Mus musculus Lysine-specific demethylase 3A (Kdm3a)

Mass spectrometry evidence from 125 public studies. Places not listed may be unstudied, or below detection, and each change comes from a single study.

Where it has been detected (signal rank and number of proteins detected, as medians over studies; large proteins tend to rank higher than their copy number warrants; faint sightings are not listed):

• MH22a cells  no. 490 of 6300 (1 study)
• lymph node T cells  no. 970 of 7000 (1 study)
• ML-1 cells  no. 1200 of 7000 (1 study)
• spermatogonia  no. 1200 of 5900 (2 studies, 1100 to 1200)
• mast cells  no. 1300 of 6600 (1 study)
• Th2 cells  no. 1600 of 7200 (2 studies, 1400 to 1700)
• E0771 cells  no. 1500 of 6000 (1 study)
• spermatocytes  no. 1700 of 7000 (1 study)
• embryonic stem cells  no. 1500 of 5000 (23 studies, middle half 1100 to 2000)
• cytotoxic T cells  no. 1800 of 6600 (5 studies, 1500 to 1900)
• pluripotent stem cells  no. 1900 of 7000 (1 study)
• B16-F10 cells  no. 2000 of 7400 (1 study)
• round spermatids  no. 1800 of 6100 (2 studies, 770 to 2900)
• embryo head  no. 2100 of 7400 (1 study)
• posterior presomitic mesoderm  no. 2100 of 7400 (1 study)
• B cells  no. 2100 of 7200 (2 studies, 1300 to 2900)
• retinal progenitor cells  no. 1800 of 4700 (1 study)
• somites  no. 2300 of 7500 (1 study)
• anterior presomitic mesoderm  no. 2300 of 7500 (1 study)
• activated CD4+ T cells  no. 2000 of 4600 (2 studies, 1300 to 2600)
• head  no. 2300 of 5800 (1 study)
• cancer-associated fibroblasts  no. 2300 of 5500 (1 study)
• CD8+ T cells  no. 2700 of 6600 (11 studies, middle half 1900 to 3900)
• Ba/F3 cells  no. 2400 of 5300 (2 studies, 2200 to 2700)
• embryo  no. 2600 of 5700 (1 study)
• pancreatic cancer cells  no. 2900 of 7100 (1 study)
• testis  no. 2800 of 6600 (6 studies, 700 to 4000)
• Th17 cells  no. 2700 of 6000 (1 study)
• gastruloids  no. 2500 of 5000 (1 study)
• blood progenitor cells  no. 3200 of 8300 (1 study)
• spinal cord stem cell cultures  no. 2500 of 4900 (1 study)
• Hepa 1-6 cells  no. 3200 of 7800 (1 study)
• NSC-34 cells  no. 2900 of 6300 (1 study)
• spinal cord macrophages  no. 3400 of 8400 (1 study)
• neocortex  no. 2700 of 5100 (1 study)
• T cells  no. 3200 of 6800 (2 studies, 2600 to 3700)
• CGR8 cells  no. 3000 of 6000 (1 study)
• Hoxb8 progenitor cells  no. 2700 of 4800 (1 study)
• activated splenocytes  no. 2800 of 5000 (1 study)
• kidney glomerulus  no. 3800 of 8800 (1 study)
• N9 microglia  no. 3300 of 6300 (1 study)
• CD4+ T cells  no. 3500 of 7100 (5 studies, 2400 to 4100)
• preCFU-E bone marrow progenitors  no. 2900 of 4400 (1 study)
• preMegE bone marrow progenitors  no. 2800 of 4200 (1 study)
• MutuDC cells  no. 3500 of 6400 (1 study)
• T-cell blasts  no. 2800 of 4100 (1 study)
• microglia  no. 3700 of 7000 (5 studies, 3200 to 4400)
• liver sinusoidal endothelial cells  no. 3800 of 6500 (1 study)
• muscle stem cells  no. 3900 of 6900 (1 study)
• thymus  no. 4400 of 8000 (1 study)
• ovary  no. 4500 of 7900 (1 study)
• embryonic cerebral cortex  no. 3700 of 5300 (1 study)
• hematopoietic progenitor cells  no. 4100 of 6600 (1 study)
• IMG microglial cells  no. 4600 of 7700 (2 studies, 4500 to 4600)
• retina  no. 4600 of 7300 (1 study)
• lung fibroblasts  no. 4700 of 7100 (1 study)
• spleen  no. 5400 of 8700 (2 studies, 4700 to 6200)
• colon epithelial cells  no. 5200 of 7700 (1 study)
• hepatoma cells  no. 5500 of 8600 (1 study)
• glomeruli  no. 6600 of 9700 (1 study)

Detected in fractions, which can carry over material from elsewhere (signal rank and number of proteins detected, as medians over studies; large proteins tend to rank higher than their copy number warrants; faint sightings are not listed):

• embryonic stem cells, chromatin  no. 650 of 3500 (3 studies, 540 to 1000)
• embryonic stem cells, nuclear extract  no. 740 of 3800 (1 study)
• early differentiated embryonic stem cells, chromatin  no. 800 of 4200 (1 study)
• epiblast stem cells, chromatin  no. 990 of 4000 (1 study)
• embryonic stem cells, nucleus  no. 1300 of 6700 (1 study)
• bone marrow, membranes  no. 2000 of 8900 (1 study)

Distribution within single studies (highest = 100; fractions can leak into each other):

• fractions of neural stem cells: whole 100, nucleus 73, cytosol 40

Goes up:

• MYCi361 vs untreated, both activated — primary B cells from mouse lymph nodes — 1.5× (n=3)
• TLR9 ligand added vs none, in wild-type B cells stimulated with anti-IgM and anti-CD40 — splenic CD23+ B cells from mice, purified and stimulated in vitro — 1.3× (n=4)
• TLR9 ligand added vs none, in Rock1 knockout B cells stimulated with anti-IgM and anti-CD40 — splenic CD23+ B cells from mice, purified and stimulated in vitro — 1.3× (n=4)
• anti-CD40 + IL-4 (40 h) vs naive — B cells purified from lymph nodes of adult C57BL/6 mice — 5.1× (n=3)
• anti-IgM + anti-CD40 (40 h) vs naive — B cells purified from lymph nodes of adult C57BL/6 mice — 5.5× (n=3)
• anti-IgM + anti-CD40 + IL-4 (40 h) vs naive — B cells purified from lymph nodes of adult C57BL/6 mice — 6× (n=3)
• anti-IgM + IL-4 (40 h) vs naive — B cells purified from lymph nodes of adult C57BL/6 mice — 5.5× (n=3)
• day 3 vs day 0 of reprogramming, wild-type — mouse embryonic fibroblasts and early iPSC colonies during reprogramming with Yamanaka factors — 2× (n=3)
• day 3 vs day 0 of reprogramming, CYLD-deficient — mouse embryonic fibroblasts and early iPSC colonies during reprogramming with Yamanaka factors — 1.8× (n=3)
• 2i + LIF medium vs serum + LIF medium — chromatin purified by SPACE from 46C mouse embryonic stem cells — 1.7× (n=2)
• extracellular lipid IVa vs extracellular Kdo2-lipid A (1 ng/mL, 24 h) — immortalized bone-marrow-derived macrophages from mice — 3.3× (n=3)
• osmotic stress (sucrose 450 mosm/L, 24 h) vs control medium, both mock transfected — mouse embryonic fibroblast (MEF) cells — 3.2× (n=5)
• osmotic stress (sucrose 450 mosm/L, 24 h) vs control medium, both Bpgm knockdown — mouse embryonic fibroblast (MEF) cells — 3.2× (n=5)
• hypoxia vs normoxia — mouse inner medullary collecting duct mIMCD-3 cells — 3.2× (n=3)
• early pachytene vs zygotene spermatocytes — sorted male germ cells from mouse testis — 1.8× (n=3)

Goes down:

• Compound 27 Elovl1 inhibitor (5 days) vs vehicle — cytoplasmic fraction of bone marrow cells from INR leukemic mice co-cultured with bone marrow endothelial cells — 1.6× (n=3)
• Compound 27 Elovl1 inhibitor (7 days) vs vehicle — membrane fraction of bone marrow cells from INR leukemic mice co-cultured with bone marrow endothelial cells — 2.5× (n=3)
• leukemia with heterozygous mutant IL7R vs control pro/pre-B cells — sorted CD45-intermediate B220-intermediate IgM-negative pro- and pre-B cell precursors from bone marrow of mice — 1.6× (n=3)
• Usp30 knockout vs wild type, IL-2 maintained — in vitro activated cytotoxic T lymphocytes from mouse, maintained in IL-2 — 1.5× (n=4)
• Usp30 knockout vs wild type, both restimulated with anti-CD3 for 4.5 h — in vitro activated cytotoxic T lymphocytes from mouse, maintained in IL-2 — 1.6× (n=4)
• Usp30 knockout vs wild type, both restimulated with anti-CD3 for 4.5 h plus cycloheximide — in vitro activated cytotoxic T lymphocytes from mouse, maintained in IL-2 — 1.7× (n=4)
• 48 h of epiblast-like cell induction vs untreated — mouse embryonic stem cells (E14TG2a) differentiated towards epiblast-like cells — 2.2× (n=4)
• 72 h of epiblast-like cell induction vs untreated — mouse embryonic stem cells (E14TG2a) differentiated towards epiblast-like cells — 3.9× (n=4)
• serum/LIF steady state vs 2iL ground state — mouse E14Tg2a embryonic stem cells — 3.2× (n=3)
• epiblast-like stem cells (72 h) vs 2iL ground state — mouse E14Tg2a embryonic stem cells — 2.9× (n=3)
• 2iL to serum/LIF for 3 days vs 2iL — mouse E14Tg2a embryonic stem cells — 2.2× (n=3)
• 2iL to serum/LIF for 7 days vs 2iL — mouse E14Tg2a embryonic stem cells — 2.2× (n=3)
• Lsd1 knockout vs wild type — mouse CCE embryonic stem cells — 1.3× (n=4)
• epiblast-like cells (48 h differentiation) vs naive embryonic stem cells, both wild type — epiblast-like cells differentiated for 48 h from mouse J1 embryonic stem cells vs naive mouse J1 embryonic stem cells cultured in 2i/LIF — 3.8× (n=3)
• Elp3 knockout vs control, both with 50 nM rapamycin — mouse EPP2 pancreatic cancer cells with doxycycline-induced Cas9 — 1.5× (n=5)
• 72 h vs 0 h — mouse embryonic stem cell-derived gastruloids — 1.6× (n=3)
• IgE and IL-33 vs untreated — cultured primary mouse mast cells — 1.8× (n=4)
• IL-4 and IL-33 vs untreated — cultured primary mouse mast cells — 2.6× (n=4)
• IgE, IL-4 and IL-33 vs untreated — cultured primary mouse mast cells — 3× (n=4)
• E15.5 vs E14 — neocortex lysate of CD-1 mice — 2.1× (n=3)
• LPS vs untreated, in ROSA control knockout cells — RAW264.7-Dox-Cas9 mouse macrophage cells with Cas9 induced by doxycycline — 1.5× (n=3)
• round spermatids vs late diplotene spermatocytes — sorted male germ cells from mouse testis — 1.6× (n=3)
• 4 weeks vs 1 week of age — spleen of C57BL/6J mice — 1.7× (n=10)

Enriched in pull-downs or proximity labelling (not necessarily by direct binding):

• HA-IKZF1 wild-type pull-down vs control cells pull-down — anti-HA pull-downs from mouse B3 pre-B cells — 21× (n=3)
• FLAG-Eif4a2 PTC pull-down vs empty FLAG vector — anti-FLAG pull-downs from Eif4a2-knockout mouse embryonic stem cells — 4.9× (n=3)
• TET1 pull-down from wild-type cells vs Tet1 knockout cells — anti-TET1 ChIP-MS pull-downs from mouse embryonic stem cells grown in serum plus LIF — quantified only in wild type (n=3)
• anti-ESRRB IP vs control antibody IP, asynchronous cells — control-antibody and anti-ESRRB chromatin immunoprecipitates from crosslinked mouse E14 embryonic stem cells — quantified only in Asyn ESRRB IP (n=3)
• MCM2-TurboID pull-down vs control — streptavidin pull-downs of biotinylated proteins from S-phase synchronized mouse NIH3T3 cells — quantified only in MCM2 (n=2)
• POLE3-TurboID pull-down vs control — streptavidin pull-downs of biotinylated proteins from S-phase synchronized mouse NIH3T3 cells — quantified only in POLE3 (n=2)

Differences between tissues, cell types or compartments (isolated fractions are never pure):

• BFP-positive vs reporter-negative cells — FACS-sorted cells from mouse embryonic stem cell-derived gastruloids — 2.4× higher (n=3)
• nucleus vs cytosol — mouse neural stem cells — 1.7× higher (n=4)

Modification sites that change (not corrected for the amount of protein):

• S325 phosphorylation (Q6PCM1): EPO vs untreated, wild-type JAK2 — mouse Ba/F3 pro-B cells expressing JAK2 — 1.7× lower (n=4)
• S325 phosphorylation (Q6PCM1): quizartinib (24 h) vs untreated — mouse Ba/F3 cells expressing FLT3-ITD with the insertion in the juxtamembrane domain — 1.6× lower (n=4)
• S325 phosphorylation (Q6PCM1): 72 h of epiblast-like cell induction vs untreated — mouse embryonic stem cells (E14TG2a) differentiated towards epiblast-like cells — 2.1× lower (n=4)
• T434 phosphorylation (Q6PCM1): 4OHT induction of cRAF-ErT2 (2 h) vs non-induced, both with DMSO — Erk1-knockout, Erk2-null mouse embryonic stem cells expressing analogue-sensitive Erk2 Q103A and inducible cRAF-ErT2 — 2× higher (n=3)